== Oryza sativa Os03g0729300 protein (LOC_Os03g51960) ==

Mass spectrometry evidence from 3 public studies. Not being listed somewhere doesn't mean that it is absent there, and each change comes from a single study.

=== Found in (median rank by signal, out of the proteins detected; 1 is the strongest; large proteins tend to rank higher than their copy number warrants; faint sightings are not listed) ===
* seedling — no. 1400 of 4200 (1 study)
* leaf (Oryza sativa with Magnaporthe oryzae) — no. 1100 of 2300 (1 study)
* leaf — no. 1700 of 4500 (2 studies, 1300 to 2100)